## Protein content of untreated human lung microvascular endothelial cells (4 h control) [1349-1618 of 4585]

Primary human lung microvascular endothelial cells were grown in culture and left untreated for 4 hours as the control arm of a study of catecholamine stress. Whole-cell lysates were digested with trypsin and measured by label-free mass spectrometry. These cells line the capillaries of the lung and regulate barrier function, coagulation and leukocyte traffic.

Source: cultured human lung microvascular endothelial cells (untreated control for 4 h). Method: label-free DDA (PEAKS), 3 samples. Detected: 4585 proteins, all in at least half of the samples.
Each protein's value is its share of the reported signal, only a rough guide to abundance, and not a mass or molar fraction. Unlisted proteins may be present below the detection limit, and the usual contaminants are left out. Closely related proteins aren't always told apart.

Protein phosphatase 1 regulatory subunit 12A (PPP1R12A) [O14974]: 160 ppm; Centromere/kinetochore protein zw10 homolog (ZW10) [O43264]: 160 ppm; Sorting and assembly machinery component 50 homolog (SAMM50) [Q9Y512]: 160 ppm; Lysosomal acid glucosylceramidase (GBA1) [P04062]: 160 ppm; Cleavage and polyadenylation specificity factor subunit 5 (NUDT21) [O43809]: 160 ppm; Transmembrane protein 126A (TMEM126A) [Q9H061]: 160 ppm; Constitutive coactivator of PPAR-gamma-like protein 1 (FAM120A) [Q9NZB2]: 160 ppm; Tubulin beta-4B chain (TUBB4B) [P68371]: 160 ppm; Nuclear ubiquitous casein and cyclin-dependent kinase substrate 1 (NUCKS1) [Q9H1E3]: 160 ppm.
Tubulin gamma-1 chain (TUBG1) [P23258]: 160 ppm; GMP synthase [glutamine-hydrolyzing] (GMPS) [P49915]: 160 ppm; Tyrosine-protein phosphatase non-receptor type substrate 1 (SIRPA) [P78324]: 160 ppm; Lysophosphatidylcholine acyltransferase 2 (LPCAT2) [Q7L5N7]: 160 ppm; Bis(5'-nucleosyl)-tetraphosphatase [asymmetrical] (NUDT2) [P50583]: 160 ppm; Transducin beta-like protein 2 (TBL2) [Q9Y4P3]: 160 ppm; Fructose-2,6-bisphosphatase TIGAR (TIGAR) [Q9NQ88]: 160 ppm; TAR DNA-binding protein 43 (TARDBP) [Q13148]: 160 ppm; Protein furry homolog-like (FRYL) [O94915]: 160 ppm.
Protein FAM98A (FAM98A) [Q8NCA5]: 160 ppm; Mitochondrial carrier homolog 2 (MTCH2) [Q9Y6C9]: 160 ppm; NADH dehydrogenase [ubiquinone] iron-sulfur protein 6, mitochondrial (NDUFS6) [O75380]: 160 ppm; Prefoldin subunit 6 (PFDN6) [O15212]: 160 ppm; Anaphase-promoting complex subunit 7 (ANAPC7) [Q9UJX3]: 160 ppm; Laminin subunit alpha-4 (LAMA4) [A0A0A0MTC7]: 160 ppm; AP-3 complex subunit beta-1 (AP3B1) [O00203]: 160 ppm; Rho-associated protein kinase 2 (ROCK2) [O75116]: 160 ppm; Tubulin beta-3 chain (TUBB3) [Q13509]: 160 ppm.
ATP-binding cassette sub-family F member 1 (ABCF1) [Q5STZ8]: 160 ppm; Spermidine synthase (SRM) [P19623]: 160 ppm; BCL2-associated athanogene 6 (BAG6) [A0A7P0MQS5]: 160 ppm; Low molecular weight phosphotyrosine protein phosphatase (ACP1) [P24666]: 160 ppm; Tuberin (TSC2) [A0A2R8YDR3]: 160 ppm; Protein disulfide-isomerase TMX3 (TMX3) [Q96JJ7]: 160 ppm; PDZ and LIM domain protein 5 (PDLIM5) [Q96HC4]: 160 ppm; Biliverdin reductase A (BLVRA) [P53004]: 160 ppm; Apoptosis-inducing factor 1, mitochondrial (AIFM1) [O95831]: 160 ppm.
Ras-related protein Rab-18 (RAB18) [Q9NP72]: 160 ppm; Actin-related protein 2/3 complex subunit 5-like protein (ARPC5L) [Q9BPX5]: 160 ppm; NHP2-like protein 1 (SNU13) [P55769]: 160 ppm; Serine/arginine-rich splicing factor 11 (SRSF11) [Q05519]: 160 ppm; Mitogen-activated protein kinase 3 (MAPK3) [P27361]: 160 ppm; Thymidylate kinase (DTYMK) [P23919]: 160 ppm; Small ubiquitin-related modifier 3 (SUMO3) [A8MU27]: 160 ppm; Mitochondrial antiviral-signaling protein (MAVS) [Q7Z434]: 160 ppm; Telomerase RNA component interacting RNase (TRIR) [Q9BQ61]: 160 ppm.
DNA replication licensing factor MCM2 (MCM2) [P49736]: 160 ppm; Caveolae-associated protein 3 (CAVIN3) [Q969G5]: 160 ppm; c-Myc-binding protein (MYCBP) [Q99417]: 160 ppm; ATP synthase membrane subunit f (ATP5MF-PTCD1) [C9JJT5]: 160 ppm; Component 3 of promoter of RISC (TSN) [E9PGT1]: 160 ppm; MTOR-associated protein MEAK7 (MEAK7) [Q6P9B6]: 160 ppm; UBX domain-containing protein 4 (UBXN4) [Q92575]: 160 ppm; Clathrin interactor 1 (CLINT1) [Q14677]: 160 ppm; Activating signal cointegrator 1 complex subunit 3 (ASCC3) [Q8N3C0]: 160 ppm.
Structural maintenance of chromosomes protein 2 (SMC2) [O95347]: 160 ppm; COP9 signalosome complex subunit 7a (COPS7A) [Q9UBW8]: 160 ppm; Bleomycin hydrolase (BLMH) [Q13867]: 160 ppm; DNA topoisomerase 1 (TOP1) [P11387]: 160 ppm; Dynactin subunit 3 (DCTN3) [O75935]: 160 ppm; RelA-associated inhibitor (PPP1R13L) [Q8WUF5]: 160 ppm; Large subunit GTPase 1 homolog (LSG1) [Q9H089]: 160 ppm; Keratin, type I cytoskeletal 19 (KRT19) [P08727]: 150 ppm; Mitochondrial import inner membrane translocase subunit TIM50 (TIMM50) [Q3ZCQ8]: 150 ppm.
Double-strand break repair protein MRE11 (MRE11) [P49959]: 150 ppm; OCIA domain-containing protein 1 (OCIAD1) [Q9NX40]: 150 ppm; Actin-related protein 2 (ACTR2) [P61160]: 150 ppm; Glutathione synthetase (GSS) [P48637]: 150 ppm; Dedicator of cytokinesis protein 10 (DOCK10) [A0A2R8YD85]: 150 ppm; Large ribosomal subunit protein uL29 (RPL35) [P42766]: 150 ppm; Homer protein homolog 3 (HOMER3) [Q9NSC5]: 150 ppm; Eukaryotic peptide chain release factor GTP-binding subunit ERF3A (GSPT1) [P15170]: 150 ppm; Mitochondrial-processing peptidase subunit beta (PMPCB) [O75439]: 150 ppm.
Serine/threonine-protein kinase MRCK beta (CDC42BPB) [Q9Y5S2]: 150 ppm; Programmed cell death protein 6 (PDCD6) [O75340]: 150 ppm; Hepatocyte growth factor-regulated tyrosine kinase substrate (HGS) [A0A7I2V5A3]: 150 ppm; Transcriptional regulator ATRX (ATRX) [P46100]: 150 ppm; Importin-9 (IPO9) [Q96P70]: 150 ppm; La-related protein 1 (LARP1) [Q6PKG0]: 150 ppm; Reticulon-3 (RTN3) [O95197]: 150 ppm; Signal transducer and activator of transcription 1-alpha/beta (STAT1) [P42224]: 150 ppm; Cysteine--tRNA ligase, cytoplasmic (CARS1) [P49589]: 150 ppm.
Optineurin (OPTN) [Q96CV9]: 150 ppm; Phosphatidylinositol 4-phosphate 3-kinase C2 domain-containing subunit alpha (PIK3C2A) [O00443]: 150 ppm; Striatin (STRN) [O43815]: 150 ppm; Pyridoxal phosphate homeostasis protein (PLPBP) [O94903]: 150 ppm; cAMP-dependent protein kinase catalytic subunit alpha (PRKACA) [P17612]: 150 ppm; Ubiquitin conjugation factor E4 A (UBE4A) [Q14139]: 150 ppm; Chloride intracellular channel protein 6 (CLIC6) [Q96NY7]: 150 ppm; Protein CDV3 homolog (CDV3) [Q9UKY7]: 150 ppm; AP-3 complex subunit delta-1 (AP3D1) [O14617]: 150 ppm.
Serine/threonine-protein kinase N1 (PKN1) [Q16512]: 150 ppm; 5'-nucleotidase domain-containing protein 2 (NT5DC2) [Q9H857]: 150 ppm; Guanine nucleotide-binding protein G(I)/G(S)/G(T) subunit beta-1 (GNB1) [P62873]: 150 ppm; 2',3'-cyclic-nucleotide 3'-phosphodiesterase (CNP) [P09543]: 150 ppm; Probable bifunctional dTTP/UTP pyrophosphatase/methyltransferase protein (ASMTL) [O95671]: 150 ppm; Rho GTPase-activating protein 17 (ARHGAP17) [Q68EM7]: 150 ppm; Serrate RNA effector molecule homolog (SRRT) [Q9BXP5]: 150 ppm; CAAX prenyl protease 1 homolog (ZMPSTE24) [O75844]: 150 ppm; Thioredoxin domain-containing protein 12 (TXNDC12) [O95881]: 150 ppm.
Small COPII coat GTPase SAR1A (SAR1A) [Q9NR31]: 150 ppm; SRA stem-loop-interacting RNA-binding protein, mitochondrial (SLIRP) [Q9GZT3]: 150 ppm; C-terminal-binding protein 2 (CTBP2) [P56545]: 150 ppm; Sterol-4-alpha-carboxylate 3-dehydrogenase, decarboxylating (NSDHL) [Q15738]: 150 ppm; Transport and Golgi organization protein 1 homolog (MIA3) [Q5JRA6]: 150 ppm; GMP reductase 2 (GMPR2) [Q9P2T1]: 150 ppm; Guanine nucleotide-binding protein subunit alpha-11 (GNA11) [P29992]: 150 ppm; Uridine diphosphate glucose pyrophosphatase NUDT14 (NUDT14) [O95848]: 150 ppm; Volume-regulated anion channel subunit LRRC8A (LRRC8A) [Q8IWT6]: 150 ppm.
Endoplasmic reticulum metallopeptidase 1 (ERMP1) [Q7Z2K6]: 150 ppm; Oxysterol-binding protein 1 (OSBP) [P22059]: 150 ppm; Transmembrane emp24 domain-containing protein 5 (TMED5) [Q9Y3A6]: 150 ppm; Nucleolar protein 56 (NOP56) [O00567]: 150 ppm; Persulfide dioxygenase ETHE1, mitochondrial (ETHE1) [O95571]: 150 ppm; General transcription factor II-I (GTF2I) [P78347]: 150 ppm; Mitochondrial import inner membrane translocase subunit Tim13 (TIMM13) [Q9Y5L4]: 150 ppm; Calcium/calmodulin-dependent protein kinase (CAMK2D) [D6R938]: 150 ppm; Pericentriolar material 1 protein (PCM1) [A0A5H1ZRS1]: 150 ppm.
Syntaxin-8 (STX8) [Q9UNK0]: 150 ppm; Formin-like protein 3 (FMNL3) [Q8IVF7]: 150 ppm; V-type proton ATPase subunit E 1 (ATP6V1E1) [P36543]: 150 ppm; Thyroid receptor-interacting protein 6 (TRIP6) [Q15654]: 150 ppm; SUMO-activating enzyme subunit 1 (SAE1) [Q9UBE0]: 150 ppm; Serine/threonine-protein kinase PAK 5 (PAK5) [Q9P286]: 150 ppm; Transformer-2 protein homolog beta (TRA2B) [P62995]: 150 ppm; WD repeat-containing protein 44 (WDR44) [Q5JSH3]: 150 ppm; Prolyl 4-hydroxylase subunit alpha-2 (P4HA2) [O15460]: 150 ppm.
Unconventional myosin-Id (MYO1D) [O94832]: 150 ppm; Synaptosomal-associated protein 23 (SNAP23) [O00161]: 150 ppm; WD repeat-containing protein 18 (WDR18) [U3KQC1]: 150 ppm; Synaptopodin (SYNPO) [Q8N3V7]: 150 ppm; Calcium-binding protein 39 (CAB39) [Q9Y376]: 150 ppm; BAG family molecular chaperone regulator 2 (BAG2) [O95816]: 150 ppm; Podoplanin (PDPN) [E7ETC6]: 150 ppm; 3-mercaptopyruvate sulfurtransferase (MPST) [P25325]: 150 ppm; E3 ubiquitin-protein ligase UHRF2 (UHRF2) [Q96PU4]: 150 ppm.
Serine/arginine repetitive matrix protein 2 (SRRM2) [Q9UQ35]: 150 ppm; Oxaloacetate tautomerase FAHD2A, mitochondrial (FAHD2A) [Q96GK7]: 150 ppm; Far upstream element-binding protein 3 (FUBP3) [Q96I24]: 150 ppm; Apolipoprotein L2 (APOL2) [J3KQL8]: 150 ppm; Phosphatidate cytidylyltransferase 2 (CDS2) [O95674]: 150 ppm; Selenoprotein N (SELENON) [A0A804HLD6]: 150 ppm; Sterol carrier protein 2 (SCP2) [P22307]: 150 ppm; Centrosomal protein of 170 kDa (CEP170) [Q5SW79]: 150 ppm; RNA-binding protein Raly (RALY) [Q9UKM9]: 150 ppm.
Argininosuccinate lyase (ASL) [P04424]: 150 ppm; Mitochondrial 2-oxoglutarate/malate carrier protein (SLC25A11) [I3L1P8]: 140 ppm; Acyl-protein thioesterase 2 (LYPLA2) [O95372]: 140 ppm; Myelin protein zero-like protein 2 (MPZL2) [O60487]: 140 ppm; Oligoribonuclease, mitochondrial (REXO2) [Q9Y3B8]: 140 ppm; ATP-binding cassette sub-family F member 2 (ABCF2) [Q9UG63]: 140 ppm; Inorganic pyrophosphatase 2, mitochondrial (PPA2) [Q9H2U2]: 140 ppm; Tetraspanin-6 (TSPAN6) [O43657]: 140 ppm; Sepiapterin reductase (SPR) [P35270]: 140 ppm.
Periodic tryptophan protein 1 homolog (PWP1) [Q13610]: 140 ppm; Peptidyl-prolyl cis-trans isomerase D (PPID) [Q08752]: 140 ppm; Serine/threonine-protein phosphatase 4 catalytic subunit (PPP4C) [P60510]: 140 ppm; Golgi reassembly-stacking protein 2 (GORASP2) [Q9H8Y8]: 140 ppm; Protein scribble homolog (SCRIB) [A0A0G2JNZ2]: 140 ppm; Protein SCAF11 (SCAF11) [Q99590]: 140 ppm; Pyridoxine-5'-phosphate oxidase (PNPO) [Q9NVS9]: 140 ppm; Nitric oxide synthase-interacting protein (NOSIP) [Q9Y314]: 140 ppm; Leucyl-cystinyl aminopeptidase (LNPEP) [Q9UIQ6]: 140 ppm.
Lysyl oxidase homolog 2 (LOXL2) [Q9Y4K0]: 140 ppm; Echinoderm microtubule-associated protein-like 4 (EML4) [Q9HC35]: 140 ppm; Polypeptide N-acetylgalactosaminyltransferase 2 (GALNT2) [Q10471]: 140 ppm; DnaJ homolog subfamily B member 4 (DNAJB4) [Q9UDY4]: 140 ppm; Dual E2 ubiquitin-conjugating enzyme/E3 ubiquitin-protein ligase BIRC6 (BIRC6) [Q9NR09]: 140 ppm; Isocitrate dehydrogenase (IDH3B) [A0A087WZN1]: 140 ppm; Exocyst complex component 2 (EXOC2) [Q96KP1]: 140 ppm; DNA replication licensing factor MCM3 (MCM3) [P25205]: 140 ppm; Sideroflexin-1 (SFXN1) [Q9H9B4]: 140 ppm.
GTP:AMP phosphotransferase AK3, mitochondrial (AK3) [Q9UIJ7]: 140 ppm; Transmembrane 9 superfamily member 4 (TM9SF4) [Q92544]: 140 ppm; Testis-expressed protein 10 (TEX10) [Q9NXF1]: 140 ppm; Thioredoxin-related transmembrane protein 1 (TMX1) [Q9H3N1]: 140 ppm; Putative protein-lysine deacylase ABHD14B (ABHD14B) [Q96IU4]: 140 ppm; Nidogen-1 (NID1) [P14543]: 140 ppm; Nuclear pore complex protein Nup133 (NUP133) [Q8WUM0]: 140 ppm; Ubiquitin-like modifier-activating enzyme ATG7 (ATG7) [O95352]: 140 ppm; Integrin alpha-6 (ITGA6) [P23229]: 140 ppm.
Nucleobindin-1 (NUCB1) [Q02818]: 140 ppm; Septin (SEPTIN10) [E7EX04]: 140 ppm; Eukaryotic initiation factor 4A-III (EIF4A3) [P38919]: 140 ppm; Phospholipid scramblase 3 (PLSCR3) [Q9NRY6]: 140 ppm; Breast cancer anti-estrogen resistance protein 1 (BCAR1) [P56945]: 140 ppm; Cysteine protease ATG4B (ATG4B) [Q9Y4P1]: 140 ppm; Wolframin (WFS1) [O76024]: 140 ppm; Splicing factor 3A subunit 2 (SF3A2) [Q15428]: 140 ppm; DCN1-like protein 1 (DCUN1D1) [Q96GG9]: 140 ppm.
Metallothionein-2 (MT2A) [P02795]: 140 ppm; Splicing factor 3B subunit 6 (SF3B6) [Q9Y3B4]: 140 ppm; AP-1 complex subunit gamma-1 (AP1G1) [O43747]: 140 ppm; DEK oncogene (DNA binding), isoform CRA_b (DEK) [H0Y993]: 140 ppm; Prenylcysteine oxidase 1 (PCYOX1) [Q9UHG3]: 140 ppm; Nucleoporin NDC1 (NDC1) [Q9BTX1]: 140 ppm; Serine/threonine-protein phosphatase PP1-alpha catalytic subunit (PPP1CA) [P62136]: 140 ppm; Protein diaphanous homolog 1 (DIAPH1) [A0A0G2JH68]: 140 ppm; AP-2 complex subunit sigma (AP2S1) [P53680]: 140 ppm.
28 kDa heat- and acid-stable phosphoprotein (PDAP1) [Q13442]: 140 ppm; Collagen alpha-1(VI) chain (COL6A1) [P12109]: 140 ppm; Glia maturation factor beta (GMFB) [G3V4P8]: 140 ppm; Large ribosomal subunit protein mL48 (MRPL48) [Q96GC5]: 140 ppm; Oxysterol-binding protein-related protein 9 (OSBPL9) [Q96SU4]: 140 ppm; CD82 antigen (CD82) [P27701]: 140 ppm; GrpE protein homolog 1, mitochondrial (GRPEL1) [Q9HAV7]: 140 ppm; NADH-ubiquinone oxidoreductase chain 5 (MT-ND5) [P03915]: 140 ppm; DnaJ homolog subfamily C member 3 (DNAJC3) [Q13217]: 140 ppm.
NAD-dependent malic enzyme, mitochondrial (ME2) [P23368]: 140 ppm; Laminin subunit alpha-5 (LAMA5) [O15230]: 140 ppm; Glutathione S-transferase Mu 3 (GSTM3) [P21266]: 140 ppm; Triple functional domain protein (TRIO) [O75962]: 140 ppm; Cyclin-dependent kinase 11B (CDK11B) [A0A0D9SEN2]: 140 ppm; Exportin-T (XPOT) [O43592]: 140 ppm; Ceramide synthase 2 (CERS2) [Q96G23]: 140 ppm; RNA-binding protein 12 (RBM12) [Q9NTZ6]: 140 ppm; Mitochondrial-processing peptidase subunit alpha (PMPCA) [Q10713]: 140 ppm.
26S proteasome non-ATPase regulatory subunit 8 (PSMD8) [P48556]: 140 ppm; Ras-related protein Rab-6A (RAB6A) [P20340]: 140 ppm; N-alpha-acetyltransferase 50 (NAA50) [E7EQ69]: 140 ppm; Monocarboxylate transporter 1 (SLC16A1) [P53985]: 140 ppm; LanC-like protein 2 (LANCL2) [Q9NS86]: 140 ppm; Ras-related protein Rab-8B (RAB8B) [Q92930]: 140 ppm; Beta-2-syntrophin (SNTB2) [Q13425]: 140 ppm; Exosome complex component 10 (EXOSC10) [Q01780]: 140 ppm; Gasdermin-E (GSDME) [O60443]: 140 ppm.
Elongator complex protein 1 (ELP1) [O95163]: 140 ppm; C-type lectin domain family 14 member A (CLEC14A) [Q86T13]: 140 ppm; Toll-interacting protein (TOLLIP) [Q9H0E2]: 140 ppm; 28S rRNA (cytosine(4447)-C(5))-methyltransferase (NOP2) [P46087]: 140 ppm; Small ribosomal subunit protein uS9m (MRPS9) [P82933]: 140 ppm; mRNA turnover protein 4 homolog (MRTO4) [Q9UKD2]: 140 ppm; ADP/ATP translocase 2 (SLC25A5) [P05141]: 140 ppm; MAP7 domain-containing protein 1 (MAP7D1) [Q3KQU3]: 140 ppm; Paraspeckle component 1 (PSPC1) [Q8WXF1]: 140 ppm.
Ubiquitin-like protein NEDD8 (NEDD8) [Q15843]: 130 ppm; MMS19 nucleotide excision repair protein homolog (MMS19) [Q96T76]: 130 ppm; Cold shock domain-containing protein E1 (CSDE1) [O75534]: 130 ppm; DNA fragmentation factor subunit alpha (DFFA) [O00273]: 130 ppm; Pyruvate dehydrogenase E1 component subunit alpha, somatic form, mitochondrial (PDHA1) [P08559]: 130 ppm; Eukaryotic initiation factor 4A-II (EIF4A2) [Q14240]: 130 ppm; Multifunctional methyltransferase subunit TRM112-like protein (TRMT112) [Q9UI30]: 130 ppm; Methylosome protein WDR77 (WDR77) [Q9BQA1]: 130 ppm; DNA repair protein RAD50 (RAD50) [Q92878]: 130 ppm.
Small ribosomal subunit protein mS31 (MRPS31) [Q92665]: 130 ppm; DNA-directed RNA polymerase II subunit RPB2 (POLR2B) [P30876]: 130 ppm; Importin-4 (IPO4) [Q8TEX9]: 130 ppm; Ubiquitin carboxyl-terminal hydrolase 25 (USP25) [Q9UHP3]: 130 ppm; Zinc finger protein 428 (ZNF428) [M0QXZ5]: 130 ppm; Sorting nexin-17 (SNX17) [Q15036]: 130 ppm; Ras-related protein Rab-11B (RAB11B) [Q15907]: 130 ppm; Alpha-ketoglutarate dehydrogenase component 4 (KGD4) [P82909]: 130 ppm; Gamma-aminobutyric acid receptor-associated protein (GABARAP) [O95166]: 130 ppm.
Dipeptidyl peptidase 9 (DPP9) [Q86TI2]: 130 ppm; RNA polymerase II subunit A C-terminal domain phosphatase SSU72 (SSU72) [Q9NP77]: 130 ppm; Junction plakoglobin (JUP) [P14923]: 130 ppm; [F-actin]-monooxygenase MICAL3 (MICAL3) [Q7RTP6]: 130 ppm; Golgi to ER traffic protein 4 homolog (GET4) [Q7L5D6]: 130 ppm; Mitochondrial Rho GTPase 2 (RHOT2) [Q8IXI1]: 130 ppm; Importin-8 (IPO8) [O15397]: 130 ppm; Serine/threonine-protein phosphatase CPPED1 (CPPED1) [Q9BRF8]: 130 ppm; Mitochondrial peptide methionine sulfoxide reductase (MSRA) [Q9UJ68]: 130 ppm.
Ubiquitin-fold modifier 1 (UFM1) [P61960]: 130 ppm; Solute carrier family 12 member 2 (SLC12A2) [P55011]: 130 ppm; Enhancer of mRNA-decapping protein 4 (EDC4) [Q6P2E9]: 130 ppm; Beta-hexosaminidase subunit beta (HEXB) [P07686]: 130 ppm; Superkiller complex protein 3 (SKIC3) [Q6PGP7]: 130 ppm; Transitional endoplasmic reticulum ATPase (VCP) [P55072]: 130 ppm; Thioredoxin, mitochondrial (TXN2) [Q99757]: 130 ppm; Activating signal cointegrator 1 complex subunit 2 (ASCC2) [Q9H1I8]: 130 ppm; Glycerol-3-phosphate dehydrogenase, mitochondrial (GPD2) [P43304]: 130 ppm.